## D-alanine--D-alanyl carrier protein ligase (dltA) in Staphylococcus aureus

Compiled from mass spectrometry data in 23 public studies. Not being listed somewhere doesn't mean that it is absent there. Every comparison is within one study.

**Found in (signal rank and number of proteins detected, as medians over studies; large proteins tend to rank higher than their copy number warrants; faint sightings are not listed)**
- cultured cells | #270 of 1300 (21 studies, middle half 170 to 290)

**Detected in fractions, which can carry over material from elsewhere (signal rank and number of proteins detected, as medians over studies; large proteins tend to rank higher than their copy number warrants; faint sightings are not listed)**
- cultured cells, culture medium | #220 of 1000 (2 studies, 170 to 260)

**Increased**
- crizotinib (0.5x MIC, 2 h) vs untreated [S. aureus Newman cultured in TSB]: 1.7x (n=3)
- A549 cell infection environment vs TSB medium [ciprofloxacin-resistant Staphylococcus aureus (strain NCTC 8325 background)]: 1.8x (n=3)
- monensin-resistant mutant 2 vs susceptible parent strain [Staphylococcus aureus USA300 JE2 strains grown in Mueller-Hinton broth]: 1.4x (n=2)
- monensin-resistant mutant 3 vs susceptible parent strain [Staphylococcus aureus USA300 JE2 strains grown in Mueller-Hinton broth]: 1.5x (n=2)
- monensin-resistant mutant 4 vs susceptible parent strain [Staphylococcus aureus USA300 JE2 strains grown in Mueller-Hinton broth]: 1.6x (n=2)